**DPH5, Diphthine methyl ester synthase, Saccharomyces cerevisiae**

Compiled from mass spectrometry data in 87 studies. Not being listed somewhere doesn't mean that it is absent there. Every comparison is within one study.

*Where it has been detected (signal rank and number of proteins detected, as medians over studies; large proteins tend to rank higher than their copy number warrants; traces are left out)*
  cultured cells: rank 810 of 3000 (80 studies, middle half 640 to 1000)
  meiotic cells: rank 1100 of 2600 (1 study)
  colonies: rank 1600 of 2500 (1 study)

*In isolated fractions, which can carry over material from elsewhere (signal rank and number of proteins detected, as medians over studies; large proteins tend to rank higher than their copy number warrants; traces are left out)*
  cultured cells, cytosol: rank 430 of 2600 (1 study)
  cultured cells, soluble fraction: rank 600 of 2700 (2 studies, 420 to 790)

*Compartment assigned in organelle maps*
  cytosol: yeast cells

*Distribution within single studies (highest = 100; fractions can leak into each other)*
  fractions of cultured cells: whole 100, crude membranes 12, ER membranes, Rtn1 immunoisolation 7, carbonate-washed membranes 6
  fractions of cultured cells: 50 kDa filter retentate 100, 100 kDa filter retentate 90
  fractions of cultured cells: cytosol 100, 3,000 g pellet 29, 1,000 g pellet 24, 6,000 g pellet 20, down to 78,000 g pellet 9

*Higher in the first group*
  clarified lysate of Saccharomyces cerevisiae BY4742 cells from log-phase culture | desiccated and rehydrated soluble fraction vs total lysate | 2.3-fold (n=3)
  mitochondria isolated from Saccharomyces cerevisiae YPH499 cells | 37 °C vs 23 °C in wild type | 2-fold (n=4)

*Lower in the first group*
  wild-type Saccharomyces cerevisiae cells grown in SCD medium | tunicamycin (4 h) vs untreated | 1.6-fold (n=4)
  Saccharomyces cerevisiae chemostat cultures at dilution rate 0.2 per hour | nitrogen limitation (C/N 30) vs carbon limitation | 1.5-fold (n=2)
  Saccharomyces cerevisiae chemostat cultures at dilution rate 0.2 per hour | nitrogen limitation (C/N 50) vs carbon limitation | 1.8-fold (n=2)
  Saccharomyces cerevisiae chemostat cultures at dilution rate 0.2 per hour | nitrogen limitation (C/N 115) vs carbon limitation | 2.1-fold (n=2)
  whole-cell homogenate of Saccharomyces cerevisiae (strain SSY122) cells grown in SCD medium | 2 ug/ml tunicamycin (3 h) vs untreated | 1.6-fold (n=3)

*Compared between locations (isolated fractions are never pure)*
  Saccharomyces cerevisiae cells expressing Elo3 bait grown in SCD complete medium | Elo3-isolated ER membranes vs whole cell lysate | 10-fold lower (n=3)
  Saccharomyces cerevisiae cells expressing Rtn1 bait grown in SCD complete medium | Rtn1-isolated ER membranes vs whole cell lysate | 9.3-fold lower (n=3)

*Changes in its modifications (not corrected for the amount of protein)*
  S172 phosphorylation (P32469): Saccharomyces cerevisiae cells grown in SD medium | 8 days of starvation vs exponential growth, both untreated | quantified only in day 8 untreated (n=3)
  S298 phosphorylation (P32469): Saccharomyces cerevisiae cells grown in synthetic dextrose complete medium | rim15 deletion vs wild type, both treated with rapamycin for 1 h | 1.9-fold higher (n=3)
  S298 phosphorylation (P32469): Saccharomyces cerevisiae BY4741 cells | starvation vs exponential growth | 2.4-fold higher (n=2)